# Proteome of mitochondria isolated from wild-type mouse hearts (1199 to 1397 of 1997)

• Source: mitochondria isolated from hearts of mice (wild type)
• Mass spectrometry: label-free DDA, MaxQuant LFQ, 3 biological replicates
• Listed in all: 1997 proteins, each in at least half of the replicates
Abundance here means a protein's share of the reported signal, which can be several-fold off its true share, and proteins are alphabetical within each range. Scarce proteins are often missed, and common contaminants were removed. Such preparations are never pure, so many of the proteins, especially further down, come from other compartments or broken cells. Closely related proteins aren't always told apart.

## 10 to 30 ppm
• Abat, 4-aminobutyrate aminotransferase, mitochondrial [P61922]: usual location: mitochondrion
• Abcc9, ATP-binding cassette sub-family C member 9 [P70170]: usual location: membrane
• Acly, ATP-citrate synthase [Q91V92]: usual location: cytoplasm and cytosol
• Acsl5, Long-chain-fatty-acid--CoA ligase 5 [Q8JZR0]: usual location: mitochondrion and endoplasmic reticulum
• Adipoq, Adiponectin [Q60994]: usual location: secreted
• Adsl, Adenylosuccinate lyase [P54822]
• Afg3l1, Mitochondrial inner membrane m-AAA protease component AFG3L1 [Q920A7]: usual location: mitochondrion
• Aldh18a1, Delta-1-pyrroline-5-carboxylate synthase [Q9Z110]: usual location: mitochondrion
• Aldh1a1, Aldehyde dehydrogenase 1A1 [P24549]: usual location: cytoplasm and cytosol
• Alyref/Alyref2, THO complex subunit 4 [O08583]: usual location: nucleus and cytoplasm
• Anxa7, Annexin A7 [Q07076]
• Ap2m1, AP-2 complex subunit mu [P84091]: usual location: cell membrane and membrane
• Apoa4, Apolipoprotein A-IV [P06728]: usual location: secreted
• Arhgdia, Rho GDP-dissociation inhibitor 1 [Q99PT1]: usual location: cytoplasm
• Art4, Ecto-ADP-ribosyltransferase 4 [Q9CRA0]: usual location: membrane and cell membrane
• Atic, Bifunctional purine biosynthesis protein ATIC [Q9CWJ9]: usual location: cytoplasm and cytosol
• Atpaf1, ATP synthase mitochondrial F1 complex assembly factor 1 [Q811I0]: usual location: mitochondrion
• Bak1, Bcl-2 homologous antagonist/killer [O08734]: usual location: mitochondrion
• Bola3, BolA-like protein 3 [Q8CEI1]: usual location: mitochondrion
• C2cd2l, Phospholipid transfer protein C2CD2L [Q80X80]: usual location: endoplasmic reticulum and cell membrane
• Capns1, Calpain small subunit 1 [O88456]: usual location: cytoplasm and cell membrane
• Cast, Calpastatin [P51125]
• Ccdc127, Coiled-coil domain-containing protein 127 [Q3TC33]
• Cd44, CD44 antigen [P15379]: usual location: cell membrane and cell projection
• Cdh5, Cadherin-5 [P55284]: usual location: cell junction and adherens junction
• Cdipt, CDP-diacylglycerol--inositol 3-phosphatidyltransferase [Q8VDP6]: usual location: endoplasmic reticulum and cell membrane
• Cdk5rap3, CDK5 regulatory subunit-associated protein 3 [Q99LM2]: usual location: endoplasmic reticulum and cytoplasm
• Cenpv, Centromere protein V [Q9CXS4]: usual location: chromosome and centromere
• Chchd2, Coiled-coil-helix-coiled-coil-helix domain-containing protein 2 [Q9D1L0]: usual location: nucleus and mitochondrion
• Chp1, Calcineurin B homologous protein 1 [P61022]: usual location: nucleus and cytoplasm
• Ckap5, Cytoskeleton-associated protein 5 [A2AGT5]: usual location: cytoplasm and cytoskeleton
• Ckb, Creatine kinase B-type [Q04447]: usual location: cytoplasm and cytosol
• Ckmt1, Creatine kinase U-type, mitochondrial [P30275]: usual location: mitochondrion
• Clasp1, CLIP-associating protein 1 [Q80TV8]: usual location: cytoplasm and cytoskeleton
• Clint1, Clathrin interactor 1 [Q99KN9]: usual location: cytoplasm and perinuclear region
• Clpx, ATP-dependent clpX-like chaperone, mitochondrial [Q9JHS4]: usual location: mitochondrion
• Clu, Clusterin [Q06890]: usual location: secreted and nucleus
• Cnpy2, Protein canopy homolog 2 [Q9QXT0]: usual location: endoplasmic reticulum
• Col4a1, Collagen alpha-1(IV) chain [P02463]: usual location: secreted and extracellular space
• Comtd1, Catechol O-methyltransferase domain-containing protein 1 [Q8BIG7]: usual location: membrane
• Copa, Coatomer subunit alpha [Q8CIE6]: usual location: cytoplasm and Golgi
• Ddx17, Probable ATP-dependent RNA helicase DDX17 [Q501J6]: usual location: nucleus and nucleolus
• Dhrs7, Dehydrogenase/reductase SDR family member 7 [Q9CXR1]: usual location: endoplasmic reticulum
• Dnaja4, DnaJ homolog subfamily A member 4 [Q9JMC3]: usual location: membrane
• Dnajc28, DnaJ homolog subfamily C member 28 [Q8VCE1]
• Dnajc5, DnaJ homolog subfamily C member 5 [P60904]: usual location: cytoplasm and cytosol
• Dpp4, Dipeptidyl peptidase 4 [P28843]: usual location: secreted and cell membrane
• Dtna, Dystrobrevin alpha [Q9D2N4]: usual location: cytoplasm and synapse
• Dync1i2, Cytoplasmic dynein 1 intermediate chain 2 [O88487]: usual location: cytoplasm and cytoskeleton
• Echdc3, Enoyl-CoA hydratase domain-containing protein 3, mitochondrial [Q9D7J9]: usual location: mitochondrion
• Ecm1, Extracellular matrix protein 1 [Q61508]: usual location: secreted and extracellular space
• Efhd2, EF-hand domain-containing protein D2 [Q9D8Y0]: usual location: membrane raft
• Eif3b, Eukaryotic translation initiation factor 3 subunit B [Q8JZQ9]: usual location: cytoplasm and stress granule
• Eif3e, Eukaryotic translation initiation factor 3 subunit E [P60229]: usual location: cytoplasm and nucleus
• Eif5, Eukaryotic translation initiation factor 5 [P59325]: usual location: cytoplasm
• Eln, Elastin [P54320]: usual location: secreted and extracellular space
• Emd, Emerin [O08579]: usual location: nucleus
• Emilin1, EMILIN-1 [Q99K41]: usual location: secreted and extracellular space
• Endod1, Endonuclease domain-containing 1 protein [Q8C522]: usual location: secreted
• Enpp4, Bis(5'-adenosyl)-triphosphatase enpp4 [Q8BTJ4]: usual location: cell membrane
• Epx, Eosinophil peroxidase [P49290]: usual location: cytoplasmic granule
• Erbin, Erbin [Q80TH2]: usual location: cell junction and hemidesmosome
• Ezr, Ezrin [P26040]: usual location: apical cell membrane and cell projection
• F2, Prothrombin [P19221]
• F5, Coagulation factor V [O88783]: usual location: secreted
• Fabp5, Fatty acid-binding protein 5 [Q05816]: usual location: cytoplasm and nucleus
• Fam136a, Protein FAM136A [Q9CR98]
• Fkbp8, Peptidyl-prolyl cis-trans isomerase FKBP8 [O35465]: usual location: mitochondrion
• Flii, Protein flightless-1 homolog [Q9JJ28]: usual location: nucleus and cytoplasm
• Fmo1, Flavin-containing monooxygenase 1 [P50285]: usual location: endoplasmic reticulum
• Fmo2, Dimethylaniline monooxygenase [N-oxide-forming] 2 [Q8K2I3]: usual location: microsome membrane and endoplasmic reticulum
• Gcn1, Stalled ribosome sensor GCN1 [E9PVA8]: usual location: cytoplasm
• Gcsh, Glycine cleavage system H protein, mitochondrial [Q91WK5]: usual location: mitochondrion
• Gna13, Guanine nucleotide-binding protein subunit alpha-13 [P27601]: usual location: membrane and melanosome
• Gng11/Gngt1, Guanine nucleotide-binding protein G(I)/G(S)/G(O) subunit gamma-11 [P61953]: usual location: cell membrane
• Gnpat, Dihydroxyacetone phosphate acyltransferase [P98192]: usual location: peroxisome
• Gpd1l, Glycerol-3-phosphate dehydrogenase 1-like protein [Q3ULJ0]: usual location: cytoplasm
• Gpihbp1, Glycosylphosphatidylinositol-anchored high density lipoprotein-binding protein 1 [Q9D1N2]: usual location: apical cell membrane and basolateral cell membrane
• Grhpr, Glyoxylate reductase/hydroxypyruvate reductase [Q91Z53]
• Grn, Progranulin [P28798]: usual location: secreted and lysosome
• Guf1, Translation factor Guf1, mitochondrial [Q8C3X4]: usual location: mitochondrion
• Hagh, Hydroxyacylglutathione hydrolase, mitochondrial [Q99KB8]: usual location: mitochondrion and cytoplasm
• Hmgb2, High mobility group protein B2 [P30681]: usual location: nucleus and chromosome
• Icam2, Intercellular adhesion molecule 2 [P35330]: usual location: membrane and cell projection
• Irag1, Inositol 1,4,5-triphosphate receptor associated 1 [Q9WUX5]: usual location: membrane and cytoplasm
• Iscu, Iron-sulfur cluster assembly enzyme ISCU [Q9D7P6]: usual location: mitochondrion
• Isoc1, Isochorismatase domain-containing protein 1 [Q91V64]
• Itgal, Integrin alpha-L [P24063]: usual location: cell membrane
• Kalrn, Kalirin [A2CG49]: usual location: cytoplasm and cytoskeleton
• Khdrbs1, KH domain-containing, RNA-binding, signal transduction-associated protein 1 [Q60749]: usual location: nucleus and cytoplasm
• Lbr, Delta(14)-sterol reductase LBR [Q3U9G9]: usual location: nucleus and cytoplasm
• Lclat1, Lysocardiolipin acyltransferase 1 [Q3UN02]: usual location: endoplasmic reticulum
• Lgals3, Galectin-3 [P16110]: usual location: cytoplasm and nucleus
• Limch1, LIM and calponin homology domains-containing protein 1 [Q3UH68]: usual location: cytoplasm and cytoskeleton
• Lrp1, Prolow-density lipoprotein receptor-related protein 1 [Q91ZX7]: usual location: cell membrane and membrane
• Lrrc57, Leucine-rich repeat-containing protein 57 [Q9D1G5]: usual location: membrane
• Lta4h, Leukotriene A-4 hydrolase [P24527]: usual location: cytoplasm
• Maip1, m-AAA protease-interacting protein 1, mitochondrial [Q8BHE8]: usual location: mitochondrion
• Maoa, Amine oxidase [flavin-containing] A [Q64133]: usual location: mitochondrion
• Mavs, Mitochondrial antiviral-signaling protein [Q8VCF0]: usual location: mitochondrion and peroxisome
• Mfn2, Mitofusin-2 [Q80U63]: usual location: mitochondrion
• Mipep, Mitochondrial intermediate peptidase [A6H611]: usual location: mitochondrion
• Mix23, Protein MIX23 [Q8R3Q6]
• Mrpl4, Large ribosomal subunit protein uL4m [Q9DCU6]: usual location: mitochondrion
• Mrpl47, Large ribosomal subunit protein uL29m [Q8K2Y7]: usual location: mitochondrion
• Mrps23, Small ribosomal subunit protein mS23 [Q8VE22]: usual location: mitochondrion
• Mrps6, Small ribosomal subunit protein bS6m [P58064]: usual location: mitochondrion
• Mrps7, Small ribosomal subunit protein uS7m [Q80X85]: usual location: mitochondrion
• Msra, Mitochondrial peptide methionine sulfoxide reductase [Q9D6Y7]: usual location: mitochondrion and cytoplasm
• Mterf2, Transcription termination factor 2, mitochondrial [Q8BKY8]: usual location: mitochondrion
• Mthfd1l, Monofunctional C1-tetrahydrofolate synthase, mitochondrial [Q3V3R1]: usual location: mitochondrion
• Mtif2, Translation initiation factor IF-2, mitochondrial [Q91YJ5]: usual location: mitochondrion
• Mug1/Mug2, Murinoglobulin-1 [P28665]: usual location: secreted
• Mvp, Major vault protein [Q9EQK5]: usual location: cytoplasm and nucleus
• Naalad2, N-acetylated-alpha-linked acidic dipeptidase 2 [Q9CZR2]: usual location: cell membrane
• Naga, Alpha-N-acetylgalactosaminidase [Q9QWR8]: usual location: lysosome
• Nap1l1, Nucleosome assembly protein 1-like 1 [P28656]: usual location: nucleus and cytoplasm
• Nap1l4, Nucleosome assembly protein 1-like 4 [Q78ZA7]: usual location: nucleus and cytoplasm
• Napg, Gamma-soluble NSF attachment protein [Q9CWZ7]: usual location: membrane and Golgi
• Nid2, Nidogen-2 [O88322]: usual location: secreted and extracellular space
• Nmnat3, Nicotinamide/nicotinic acid mononucleotide adenylyltransferase 3 [Q99JR6]: usual location: mitochondrion
• Nono, Non-POU domain-containing octamer-binding protein [Q99K48]: usual location: nucleus and nucleolus
• Nrap, Nebulin-related-anchoring protein [Q80XB4]
• Nucb1, Nucleobindin-1 [Q02819]: usual location: Golgi and cytoplasm
• Nutf2, Nuclear transport factor 2 [P61971]: usual location: cytoplasm and cytosol
• Ola1, Obg-like ATPase 1 [Q9CZ30]: usual location: cytoplasm and nucleus
• P06330, Ig heavy chain V region AC38 205.12
• Pacsin3, Protein kinase C and casein kinase II substrate protein 3 [Q99JB8]: usual location: cytoplasm and cell membrane
• Pafah1b1, Platelet-activating factor acetylhydrolase IB subunit beta [P63005]: usual location: cytoplasm and cytoskeleton
• Parva, Alpha-parvin [Q9EPC1]: usual location: cell junction and focal adhesion
• Pcbd2, Pterin-4-alpha-carbinolamine dehydratase 2 [Q9CZL5]
• Pdlim1, PDZ and LIM domain protein 1 [O70400]: usual location: cytoplasm and cytoskeleton
• Pgam1, Phosphoglycerate mutase 1 [Q9DBJ1]
• Pgam5, Serine/threonine-protein phosphatase PGAM5, mitochondrial [Q8BX10]: usual location: mitochondrion
• Plin3, Perilipin-3 [Q9DBG5]: usual location: lipid droplet and endosome membrane
• Plin5, Perilipin-5 [Q8BVZ1]: usual location: lipid droplet and cytoplasm
• Popdc2, Popeye domain-containing protein 2 [Q9ES82]: usual location: membrane and cell membrane
• Ppid, Peptidyl-prolyl cis-trans isomerase D [Q9CR16]: usual location: cytoplasm and nucleus
• Ppp1cb, Serine/threonine-protein phosphatase PP1-beta catalytic subunit [P62141]: usual location: cytoplasm and nucleus
• Prkcsh, Glucosidase 2 subunit beta [O08795]: usual location: endoplasmic reticulum
• Psma1, Proteasome subunit alpha type-1 [Q9R1P4]: usual location: cytoplasm and nucleus
• Psmc3, 26S proteasome regulatory subunit 6A [O88685]: usual location: cytoplasm and nucleus
• Psmd11, 26S proteasome non-ATPase regulatory subunit 11 [Q8BG32]
• Psmd12, 26S proteasome non-ATPase regulatory subunit 12 [Q9D8W5]
• Psmd2, 26S proteasome non-ATPase regulatory subunit 2 [Q8VDM4]
• Ptcd3, Small ribosomal subunit protein mS39 [Q14C51]: usual location: mitochondrion
• Ptges3, Prostaglandin E synthase 3 [Q9R0Q7]: usual location: cytoplasm
• Rap2b, Ras-related protein Rap-2b [P61226]: usual location: recycling endosome membrane
• Rhot2, Mitochondrial Rho GTPase 2 [Q8JZN7]: usual location: mitochondrion
• Rmnd1, Required for meiotic nuclear division protein 1 homolog [Q8CI78]: usual location: mitochondrion
• Rpl18a, Large ribosomal subunit protein eL20 [P62717]: usual location: cytoplasm
• Rpl22, Large ribosomal subunit protein eL22 [P67984]: usual location: cytoplasm
• Rpl28, Large ribosomal subunit protein eL28 [P41105]: usual location: cytoplasm
• Rps26, Small ribosomal subunit protein eS26 [P62855]: usual location: cytoplasm and cytosol
• Rps6, Small ribosomal subunit protein eS6 [P62754]: usual location: cytoplasm and nucleus
• S100a6, Protein S100-A6 [P14069]: usual location: nucleus and cytoplasm
• Sarnp, SAP domain-containing ribonucleoprotein [Q9D1J3]: usual location: nucleus
• Sec61a1, Protein transport protein Sec61 subunit alpha isoform 1 [P61620]: usual location: endoplasmic reticulum
• Sec61g, Protein transport protein Sec61 subunit gamma [P60060]: usual location: endoplasmic reticulum
• Serpinc1, Antithrombin-III [P32261]: usual location: secreted and extracellular space
• Sf3b1, Splicing factor 3B subunit 1 [Q99NB9]: usual location: nucleus
• Skap2, Src kinase-associated phosphoprotein 2 [Q3UND0]: usual location: cytoplasm
• Skp1, S-phase kinase-associated protein 1 [Q9WTX5]
• Slamf1, Signaling lymphocytic activation molecule [Q9QUM4]: usual location: cell membrane
• Slc12a7, Solute carrier family 12 member 7 [Q9WVL3]: usual location: cell membrane
• Slc20a2, Sodium-dependent phosphate transporter 2 [Q80UP8]: usual location: cell membrane and apical cell membrane
• Slc25a34, Solute carrier family 25 member 34 [A2ADF7]: usual location: mitochondrion
• Slc2a4, Solute carrier family 2, facilitated glucose transporter member 4 [P14142]: usual location: cell membrane and endomembrane system
• Slc3a2, Amino acid transporter heavy chain SLC3A2 [P10852]: usual location: apical cell membrane and cell membrane
• Slc40a1, Ferroportin [Q9JHI9]: usual location: cell membrane and basolateral cell membrane
• Slirp, SRA stem-loop-interacting RNA-binding protein, mitochondrial [Q9D8T7]: usual location: mitochondrion and nucleus
• Smyd1, Histone-lysine N-methyltransferase Smyd1 [P97443]: usual location: cytoplasm and nucleus
• Snd1, Staphylococcal nuclease domain-containing protein 1 [Q78PY7]: usual location: cytoplasm and nucleus
• Snrnp200, U5 small nuclear ribonucleoprotein 200 kDa helicase [Q6P4T2]: usual location: nucleus
• Snrpd2, Small nuclear ribonucleoprotein Sm D2 [P62317]: usual location: cytoplasm and cytosol
• Snx3, Sorting nexin-3 [O70492]: usual location: early endosome and cytoplasmic vesicle
• Stk24/Stk26/Stk25, Serine/threonine-protein kinase 24 [Q99KH8]: usual location: cytoplasm and nucleus
• Stx12, Syntaxin-12 [Q9ER00]: usual location: endosome membrane and Golgi
• Stxbp1, Syntaxin-binding protein 1 [O08599]: usual location: cytoplasm and cytosol
• Sumo2, Small ubiquitin-related modifier 2 [P61957]: usual location: nucleus and pml body
• Surf4, Surfeit locus protein 4 [Q64310]: usual location: endoplasmic reticulum and Golgi
• Tbrg4, FAST kinase domain-containing protein 4 [Q91YM4]: usual location: mitochondrion
• Timm10b, Mitochondrial import inner membrane translocase subunit Tim10 B [Q9WV96]: usual location: mitochondrion
• Timm8a1/Timm8a2, Mitochondrial import inner membrane translocase subunit Tim8 A [Q9WVA2]: usual location: mitochondrion
• Tmlhe, Trimethyllysine dioxygenase, mitochondrial [Q91ZE0]: usual location: mitochondrion
• Tomm40l, Mitochondrial import receptor subunit TOM40B [Q9CZR3]: usual location: mitochondrion
• Top1, DNA topoisomerase 1 [Q04750]: usual location: nucleus and nucleolus
• Top2b/Top2a, DNA topoisomerase 2-beta [Q64511]: usual location: nucleus and nucleolus
• Tpd52l2, Tumor protein D54 [Q9CYZ2]
• Tpt1, Translationally-controlled tumor protein [P63028]: usual location: cytoplasm
• Txn2, Thioredoxin, mitochondrial [P97493]: usual location: mitochondrion
• Txndc5, Thioredoxin domain-containing protein 5 [Q91W90]: usual location: endoplasmic reticulum
• Ube2l3, Ubiquitin-conjugating enzyme E2 L3 [P68037]: usual location: nucleus and cytoplasm
• Ube2m, NEDD8-conjugating enzyme Ubc12 [P61082]
• Unc45b, Protein unc-45 homolog B [Q8CGY6]: usual location: cytoplasm and myofibril
• Vwa5a, von Willebrand factor A domain-containing protein 5A [Q99KC8]
• Xpo1, Exportin-1 [Q6P5F9]: usual location: cytoplasm and nucleus
• Yars2, Tyrosine--tRNA ligase, mitochondrial [Q8BYL4]: usual location: mitochondrion
• Zmpste24, CAAX prenyl protease 1 homolog [Q80W54]: usual location: endoplasmic reticulum and nucleus